Title: Chlamydomonas reinhardtii NUOA9 (NADH:ubiquinone oxidoreductase 39 kDa subunit)

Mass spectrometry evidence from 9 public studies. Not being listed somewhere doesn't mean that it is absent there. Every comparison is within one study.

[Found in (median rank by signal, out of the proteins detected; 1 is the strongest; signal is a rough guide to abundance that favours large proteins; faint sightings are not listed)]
* cultured cells  #540 of 1900 (8 studies, middle half 420 to 620)

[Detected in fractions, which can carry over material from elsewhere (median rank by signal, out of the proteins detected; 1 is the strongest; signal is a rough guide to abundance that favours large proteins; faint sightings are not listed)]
* cultured cells, mitochondria  #59 of 600 (1 study)
* chloroplasts, thylakoid membranes  #100 of 380 (1 study)